**Elongation factor 1-beta (EEF1B2), Homo sapiens (entries 1 to 269 of 1349)**

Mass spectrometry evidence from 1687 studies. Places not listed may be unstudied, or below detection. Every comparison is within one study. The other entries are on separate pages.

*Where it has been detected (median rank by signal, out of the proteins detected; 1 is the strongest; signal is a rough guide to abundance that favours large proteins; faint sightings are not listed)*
- Flp-In 293 cells: rank 45 of 7700 (1 study)
- NIH:OVCAR-3 cells: rank 37 of 4900 (1 study)
- lymphoma cell lines: rank 51 of 9100 (1 study)
- SEM cells: rank 52 of 8100 (1 study)
- CaOV3 cells: rank 41 of 5000 (1 study)
- ES-2 cells: rank 42 of 4800 (1 study)
- SW1990 cells: rank 54 of 7000 (1 study)
- Mast97 cells: rank 80 of 8700 (1 study)
- MAST109 cells: rank 82 of 8700 (1 study)
- Huh-7 Lunet cells: rank 46 of 2700 (1 study)
- 143B cells: rank 62 of 4500 (1 study)
- colon cancer cells: rank 76 of 6100 (1 study)
- IGROV1 cells: rank 72 of 5200 (1 study)
- HEL cells: rank 75 of 5500 (1 study)
- DAOY cells: rank 79 of 5900 (2 studies, 68 to 90)
- SK-BR-3 cells: rank 78 of 5600 (3 studies, 62 to 1100)
- HGEK-16 gingival keratinocytes (Homo sapiens with Aggregatibacter aphrophilus with Aggregatibacter actinomycetemcomitans): rank 64 of 3300 (1 study)
- HEK293 Flp-In cells: rank 100 of 8400 (1 study)
- KURAMOCHI cells: rank 80 of 5100 (1 study)
- QBI-293 cells: rank 94 of 7000 (1 study)
- U1 cells (Homo sapiens with Human immunodeficiency virus 1): rank 97 of 6400 (1 study)
- OVSAHO cells: rank 88 of 5000 (1 study)
- LP-1 cells: rank 120 of 8100 (1 study)
- hCMEC/D3 cells: rank 95 of 5500 (2 studies, 61 to 130)
- HGEK-16 gingival keratinocytes (Homo sapiens with Aggregatibacter aphrophilus): rank 75 of 3300 (1 study)
- IMR-32 cells: rank 74 of 3200 (1 study)
- PANC-1 cells: rank 81 of 3800 (10 studies, middle half 55 to 190)
- KCNR cells: rank 120 of 8700 (1 study)
- MDA-MB-436 cells: rank 54 of 1600 (1 study)
- PANC-1 and stellate cell co-culture: rank 63 of 2200 (1 study)
- iPSC-derived midbrain progenitor cells: rank 110 of 6700 (1 study)
- OPM-2 cells: rank 120 of 8100 (1 study)
- OVCAR-3 cells: rank 120 of 7300 (3 studies, 77 to 950)
- triple-negative breast cancer cells: rank 70 of 2300 (1 study)
- BeWo b30 cells: rank 94 of 4000 (1 study)
- DU145 cells: rank 120 of 6200 (2 studies, 100 to 140)
- BJ fibroblasts: rank 77 of 2500 (1 study)
- HGEK-16 gingival keratinocytes: rank 86 of 3100 (1 study)
- pancreatic cancer cells: rank 120 of 6300 (3 studies, 110 to 910)
- TIG-3 cells: rank 130 of 6700 (1 study)
- KG-1a cells: rank 120 of 6000 (1 study)
- MM6 cells: rank 120 of 5900 (1 study)
- 293T cells (Homo sapiens with Severe acute respiratory syndrome coronavirus 2): rank 140 of 7600 (1 study)
- HGEK-16 gingival keratinocytes (Homo sapiens with Aggregatibacter actinomycetemcomitans): rank 95 of 3300 (1 study)
- HUVEC-CS cells: rank 130 of 5900 (1 study)
- valve interstitial cells: rank 140 of 7600 (1 study)
- Merkel cell carcinoma xenograft tumor (Homo sapiens with Mus musculus): rank 170 of 11000 (1 study)
- exocrine pancreas: rank 130 of 5800 (2 studies, 56 to 200)
- HCT-15 cells: rank 130 of 5900 (2 studies, 51 to 210)
- Huh7 xenograft tumor (Homo sapiens with Mus musculus): rank 110 of 4400 (1 study)
- JHOC-5 cells: rank 140 of 6900 (2 studies, 81 to 200)
- cholangiocytes: rank 150 of 7500 (1 study)
- olfactory neuroepithelial cells: rank 93 of 2900 (1 study)
- SaOS-2 cells: rank 130 of 5400 (2 studies, 21 to 230)
- blood outgrowth endothelial cells: rank 160 of 8300 (1 study)
- SeAx cells: rank 100 of 3500 (1 study)
- pericytes (Homo sapiens with Severe acute respiratory syndrome coronavirus 2): rank 140 of 6500 (1 study)
- pericytes (Homo sapiens with Human immunodeficiency virus 1 with Severe acute respiratory syndrome coronavirus 2): rank 140 of 6500 (1 study)
- SK-MEL-147 cells: rank 160 of 8000 (1 study)
- AMO-1 cells: rank 110 of 3900 (2 studies, 71 to 160)
- A2780 cells: rank 140 of 6100 (4 studies, 57 to 270)
- PL45 cells: rank 91 of 2500 (1 study)
- brain endothelial cells: rank 170 of 8500 (1 study)
- SiHa cells (Homo sapiens with Human papillomavirus type 16): rank 120 of 3900 (1 study)
- liver endothelial cells: rank 170 of 8400 (1 study)
- tumor pericytes: rank 140 of 5600 (1 study)
- cardiac endothelial cells: rank 170 of 8400 (1 study)
- BLM cells: rank 170 of 7700 (1 study)
- HMy2.C1R cells: rank 170 of 7700 (1 study)
- AsPC-1 cells: rank 120 of 4000 (3 studies, 52 to 420)
- HEK293T cells (Homo sapiens with Severe acute respiratory syndrome coronavirus 2): rank 140 of 5200 (1 study)
- kidney endothelial cells: rank 180 of 8500 (1 study)
- Caco-2 cells (Homo sapiens with Severe acute respiratory syndrome coronavirus 2): rank 140 of 5100 (4 studies, 100 to 500)
- 293T cells: rank 140 of 5400 (2 studies)
- U-937 cells: rank 140 of 4900 (7 studies, 39 to 430)
- intrahepatic cholangiocarcinoma cell lines: rank 100 of 2700 (1 study)
- LS1034 cells: rank 180 of 7900 (1 study)
- epithelial cells: rank 110 of 2900 (1 study)
- low-grade serous ovarian carcinoma cell lines: rank 150 of 5500 (1 study)
- bone marrow mesenchymal progenitor cells: rank 120 of 3500 (1 study)
- lung endothelial cells: rank 190 of 8500 (1 study)
- 1321N1 cells: rank 210 of 11000 (1 study)
- LS174T cells: rank 140 of 4700 (2 studies, 120 to 170)
- PLB-985 cells: rank 160 of 5900 (1 study)
- LNCaP AI cells: rank 170 of 6700 (1 study)
- adipose-derived stem cells: rank 120 of 3100 (1 study)
- MM.1S cells: rank 160 of 5600 (8 studies, middle half 82 to 360)
- NT2 cells: rank 170 of 6100 (2 studies, 40 to 300)
- Caco-2 cells: rank 140 of 4500 (7 studies, 81 to 640)
- endometrium: rank 140 of 4000 (1 study)
- KG-1 cells: rank 170 of 6000 (1 study)
- SKM-1 cells: rank 170 of 6000 (1 study)
- T-ALL cells: rank 150 of 4800 (2 studies, 120 to 190)
- SET-2 cells: rank 170 of 5900 (1 study)
- MNT-1 cells: rank 170 of 5800 (2 studies, 85 to 250)
- kidney organoids: rank 140 of 3800 (2 studies, 100 to 180)
- dermal microvascular endothelial cells: rank 180 of 6700 (2 studies, 32 to 340)
- blastocyst: rank 170 of 5800 (1 study)
- Mono-Mac-6 cells: rank 180 of 6000 (1 study)
- HD-MB03 cells: rank 150 of 4300 (2 studies, 140 to 160)
- AC16 cells: rank 180 of 6500 (2 studies, 80 to 290)
- transplanted colon organoids: rank 160 of 4700 (1 study)
- HK-2 cells: rank 160 of 4600 (2 studies, 76 to 240)
- dermal lymphatic endothelial cells: rank 160 of 4600 (1 study)
- SUM159PT cells: rank 170 of 5500 (5 studies, 100 to 770)
- MEG-01 cells: rank 200 of 7300 (2 studies, 110 to 300)
- Ewing sarcoma xenograft tumors (Homo sapiens with Mus musculus): rank 180 of 5600 (1 study)
- HFFF2 cells (Homo sapiens with Human betaherpesvirus 5): rank 200 of 6800 (1 study)
- BT40 cells: rank 170 of 4600 (1 study)
- AGS cells: rank 180 of 5300 (3 studies, 150 to 210)
- pancreatic cancer cell lines: rank 140 of 3500 (1 study)
- Huh7 cells: rank 200 of 6900 (13 studies, middle half 140 to 300)
- SNU-387 cells: rank 200 of 6300 (2 studies, 140 to 250)
- MFM223 and MDA-MB-231 cells: rank 210 of 6900 (1 study)
- iPSC-derived midbrain dopaminergic neurons: rank 200 of 6800 (2 studies, 130 to 280)
- OE33 cells: rank 170 of 4600 (2 studies, 66 to 270)
- KGN cells: rank 160 of 4100 (3 studies, 120 to 300)
- SW620 cells: rank 180 of 5000 (6 studies, 130 to 450)
- coronary artery endothelial cells: rank 160 of 3900 (4 studies, 68 to 860)
- A375R cells: rank 190 of 5600 (1 study)
- HCT116 cells: rank 180 of 4900 (33 studies, middle half 130 to 260)
- LM3 cells: rank 190 of 5300 (1 study)
- dental pulp stem cells: rank 170 of 4400 (1 study)
- HEK293A cells: rank 170 of 4400 (1 study)
- aortic smooth muscle cells: rank 190 of 5300 (1 study)
- RS4;11 cells: rank 200 of 5800 (1 study)
- gastric cancer cell lines: rank 230 of 7500 (1 study)
- monocyte-derived mature dendritic cells: rank 160 of 3900 (1 study)
- monocyte-derived mature dendritic cells (Homo sapiens with Human alphaherpesvirus 1): rank 160 of 3900 (1 study)
- limbal epithelial stem cells: rank 170 of 4100 (1 study)
- H1975 cells: rank 150 of 3000 (1 study)
- alveolar type 2 epithelial cells: rank 140 of 2600 (1 study)
- SW480 cells: rank 220 of 6500 (9 studies, middle half 150 to 320)
- endothelial colony forming cells: rank 240 of 8300 (1 study)
- astrocytes (Homo sapiens with Severe acute respiratory syndrome coronavirus 2): rank 200 of 5600 (1 study)
- T-REx-293 cells: rank 230 of 7100 (2 studies, 110 to 340)
- UT-7 cells: rank 210 of 5900 (1 study)
- cytotrophoblast progenitor cells: rank 150 of 2900 (1 study)
- iPSC-derived cardiomyocyte differentiation culture: rank 180 of 4400 (1 study)
- iPSC-derived dopaminergic neurons: rank 260 of 8800 (1 study)
- OCI-AML3 cells: rank 180 of 4300 (3 studies, 100 to 250)
- Jurkat cells: rank 210 of 5600 (19 studies, middle half 140 to 250)
- EBC-1 cells: rank 200 of 5000 (2 studies, 110 to 280)
- HL-60 cells: rank 190 of 4600 (6 studies, 91 to 320)
- K562 cells: rank 220 of 5900 (23 studies, middle half 140 to 340)
- RD cells: rank 250 of 7700 (2 studies, 120 to 370)
- AC16 cells (Homo sapiens with Severe acute respiratory syndrome coronavirus 2): rank 180 of 4400 (1 study)
- aortic endothelial cells: rank 220 of 6100 (2 studies, 160 to 280)
- HEK293 cells: rank 200 of 5300 (54 studies, middle half 130 to 330)
- OCI cells: rank 150 of 2900 (1 study)
- SNU-C5 cells (Homo sapiens with Escherichia coli): rank 270 of 9100 (1 study)
- MDA-MB-231 cells: rank 180 of 4100 (40 studies, middle half 120 to 280)
- monocyte-derived mature dendritic cells (Homo sapiens with Human alphaherpesvirus 2): rank 180 of 3900 (1 study)
- HEK293T cells: rank 200 of 4700 (50 studies, middle half 140 to 270)
- OVCAR-8 cells: rank 220 of 6000 (3 studies, 140 to 430)
- 22Rv1 cells: rank 200 of 5100 (9 studies, middle half 84 to 480)
- 2-cell embryo: rank 220 of 6100 (1 study)
- SNU-C5 cells: rank 260 of 8000 (1 study)
- NT2-D1 cells: rank 200 of 4800 (1 study)
- fibroblasts (Homo sapiens with human cytomegalovirus): rank 240 of 6600 (1 study)
- germinal vesicle oocytes: rank 230 of 6000 (1 study)
- synovial fibroblasts: rank 140 of 2200 (3 studies, 97 to 420)
- H1792 cells: rank 160 of 2900 (1 study)
- SQ20B cells: rank 170 of 3200 (1 study)
- NCI-H2030 cells: rank 220 of 5600 (2 studies, 200 to 250)
- JJN-3 cells: rank 280 of 8400 (1 study)
- RCC4 cells: rank 240 of 6300 (1 study)
- cultured breast cell line: rank 250 of 6900 (1 study)
- U251 cells: rank 220 of 5400 (3 studies, 210 to 430)
- epidermis of skin equivalent: rank 180 of 3700 (1 study)
- inner foreskin: rank 74 of 580 (1 study)
- OCI-AML2 cells: rank 220 of 5200 (2 studies, 190 to 260)
- RKO cells: rank 220 of 5200 (9 studies, middle half 180 to 870)
- outer foreskin: rank 76 of 600 (1 study)
- MIA PaCa-2 cells: rank 220 of 5100 (13 studies, middle half 110 to 270)
- HT-29 cells: rank 260 of 7100 (6 studies, 110 to 1300)
- Huh7 cells (Homo sapiens with SARS coronavirus): rank 250 of 6500 (1 study)
- DKFZ-BT40 cells: rank 230 of 5600 (1 study)
- NB4 cells: rank 220 of 4900 (2 studies, 200 to 240)
- SIG-M5 cells: rank 240 of 5800 (1 study)
- stratum corneum: rank 190 of 3500 (1 study)
- Kasumi-1 cells: rank 210 of 4500 (3 studies, 140 to 290)
- MV4-11 cells: rank 250 of 6300 (6 studies, 98 to 420)
- A375 cells: rank 240 of 5600 (16 studies, middle half 190 to 330)
- enteroids: rank 250 of 6300 (1 study)
- ARPE-19 cells: rank 260 of 6600 (2 studies, 120 to 390)
- mammary xenograft tumor (Homo sapiens with Mus musculus): rank 280 of 8100 (1 study)
- PSN1 cells: rank 300 of 8900 (1 study)
- neural progenitor cells: rank 240 of 5700 (5 studies, 190 to 350)
- THP-1 cells (Homo sapiens with Semliki Forest virus): rank 220 of 4900 (1 study)
- Calu-3 cells (Homo sapiens with Severe acute respiratory syndrome coronavirus 2): rank 280 of 7400 (4 studies, 200 to 950)
- HMEC-1 cells: rank 180 of 3300 (1 study)
- prostate cancer cells: rank 220 of 4500 (4 studies, 15 to 520)
- MelJuSo cells: rank 230 of 5000 (2 studies, 54 to 400)
- LN-229 cells: rank 140 of 2000 (2 studies, 140 to 150)
- intestinal epithelial cell monolayers: rank 240 of 5500 (1 study)
- NCI-H23 cells: rank 240 of 5400 (2 studies, 130 to 350)
- cultured cancer cells: rank 300 of 8300 (1 study)
- RPMI-8226 cells: rank 230 of 4900 (3 studies, 130 to 240)
- ACHN cells: rank 190 of 3400 (1 study)
- cancer-associated fibroblasts: rank 270 of 6700 (2 studies, 160 to 380)
- A549 cells (Homo sapiens with Simian adenovirus Y25 with Severe acute respiratory syndrome coronavirus 2): rank 260 of 6400 (1 study)
- leukemic stem/progenitor cells: rank 290 of 7800 (1 study)
- SK-HEP-1 cells: rank 200 of 3600 (1 study)
- EOL-1 cells: rank 260 of 5900 (1 study)
- HAP1 cells: rank 280 of 7000 (12 studies, middle half 200 to 500)
- SD-1 cells: rank 250 of 5700 (1 study)
- colorectal cancer organoids: rank 230 of 4600 (4 studies, 200 to 530)
- Huh7 cells (Homo sapiens with Severe acute respiratory syndrome coronavirus 2): rank 260 of 5900 (2 studies, 240 to 270)
- A549 cells (Homo sapiens with Influenza B virus): rank 250 of 5300 (1 study)
- trophectoderm stem cells: rank 180 of 3000 (1 study)
- skin organoid epidermis: rank 280 of 7100 (1 study)
- Ramos cells: rank 230 of 4500 (5 studies, 180 to 620)
- A431 cells: rank 270 of 6200 (4 studies, 190 to 500)
- THP-1 cells: rank 230 of 4600 (18 studies, middle half 200 to 300)
- JeKo-1 cells: rank 250 of 5500 (1 study)
- SW48 cells: rank 200 of 3400 (1 study)
- bone marrow mesenchymal stromal cells: rank 240 of 4800 (2 studies, 120 to 360)
- HPAC cells: rank 170 of 2400 (3 studies, 97 to 190)
- SK-MEL-2 cells: rank 280 of 6600 (1 study)
- H460 cells: rank 240 of 4800 (2 studies, 170 to 300)
- A549 cells: rank 270 of 6200 (33 studies, middle half 230 to 460)
- A-498 cells: rank 250 of 5300 (2 studies, 230 to 280)
- mature monocyte-derived dendritic cells: rank 220 of 3800 (1 study)
- HPNE cells: rank 250 of 4900 (1 study)
- EGI-1 cells: rank 270 of 5800 (1 study)
- SUP-T1 cells: rank 180 of 2700 (2 studies, 100 to 260)
- BE(2)-C cells: rank 260 of 5400 (2 studies, 170 to 360)
- LS180 cells: rank 370 of 11000 (1 study)
- SCaBER cells: rank 260 of 5400 (1 study)
- WPMY-1 cells: rank 200 of 3100 (1 study)
- NB1 cells: rank 330 of 8300 (2 studies, 130 to 530)
- skin fibroblasts: rank 240 of 4300 (8 studies, middle half 110 to 390)
- SW1463 cells: rank 340 of 8600 (1 study)
- jejunal enteroids: rank 300 of 6700 (1 study)
- NUGC cells: rank 170 of 2200 (1 study)
- SK-N-BE(2)-C cells: rank 250 of 4700 (1 study)
- OE19 cells: rank 210 of 3200 (1 study)
- THP-1 cells (Homo sapiens with Mycobacterium marinum): rank 200 of 3100 (1 study)
- MCF7 cells: rank 240 of 4100 (38 studies, middle half 160 to 400)
- ACH-3P cells: rank 190 of 2600 (1 study)
- JSQ-3 cells: rank 210 of 3300 (1 study)
- dermal fibroblasts: rank 270 of 5300 (10 studies, middle half 210 to 360)
- colon goblet cells: rank 300 of 6800 (1 study)
- mobilized peripheral blood CD34+ cells: rank 340 of 8300 (1 study)
- OCI-AML5 cells: rank 280 of 5900 (1 study)
- bone marrow reticulocytes: rank 160 of 1700 (1 study)
- U2OS cells: rank 260 of 4800 (20 studies, middle half 200 to 520)
- LPS141 cells: rank 310 of 6600 (1 study)
- gingival fibroblasts (Homo sapiens with Human alphaherpesvirus 1): rank 270 of 5200 (1 study)
- HFFF2 cells: rank 310 of 6700 (1 study)
- BJ-5ta cells: rank 300 of 6400 (1 study)
- NCI-H1975 cells: rank 280 of 5500 (2 studies, 180 to 380)
- WM239A cells: rank 320 of 7200 (1 study)
- ECRF24 cells: rank 220 of 3300 (1 study)
- SKOV3-IP1 cells: rank 300 of 6300 (1 study)
- OV81.2 cells: rank 320 of 7200 (1 study)
- testicular peritubular cells: rank 190 of 2600 (2 studies, 160 to 230)
- LOUCY cells: rank 230 of 3600 (1 study)
- A549-ACE2 cells (Homo sapiens with Severe acute respiratory syndrome coronavirus 2): rank 290 of 5700 (3 studies, 160 to 680)
- neural stem cells: rank 350 of 8400 (2 studies, 300 to 400)
- A549-ACE2 cells (Homo sapiens with Severe acute respiratory syndrome-related coronavirus): rank 290 of 5700 (1 study)
- SK-N-SH cells (Homo sapiens with Severe acute respiratory syndrome coronavirus 2): rank 260 of 4600 (1 study)
- A549-ACE2 cells: rank 290 of 5700 (3 studies, 150 to 830)
- HEL92.1.7 cells: rank 300 of 5800 (1 study)
- QH cells: rank 230 of 3500 (1 study)
- tumor interstitial fluid: rank 140 of 1400 (2 studies, 120 to 170)
- stem cell-derived islets: rank 270 of 4700 (1 study)
- H1299 cells: rank 330 of 7300 (3 studies, 180 to 590)